# Pseudomonas putida GTPase HflX (hflX)

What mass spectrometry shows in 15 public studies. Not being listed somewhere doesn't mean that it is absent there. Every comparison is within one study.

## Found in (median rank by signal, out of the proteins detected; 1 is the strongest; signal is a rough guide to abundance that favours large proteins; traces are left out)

  cultured cells — #1000 of 2000 (15 studies, middle half 790 to 1300)

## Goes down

  evolved strain LSM1 vs parental strain JE3692, both in glucose minimal medium [cells of engineered Pseudomonas putida KT2440 strains]: 2.1-fold (n=4)
  24 h vs 8 h in deepwell plates [Pseudomonas putida KT2440 engineered strain 2595]: 1.7-fold (n=3)
  48 h vs 8 h in deepwell plates [Pseudomonas putida KT2440 engineered strain 2595]: 1.5-fold (n=3)
  48 h vs 8 h in tubes [Pseudomonas putida KT2440 engineered strain 2595]: 1.6-fold (n=3)
  CRISPRi PP_0368+PP_0528+PP_0812 vs control strain [Pseudomonas putida KT2440 CRISPRi strains engineered for isoprenol production]: 2-fold (n=3)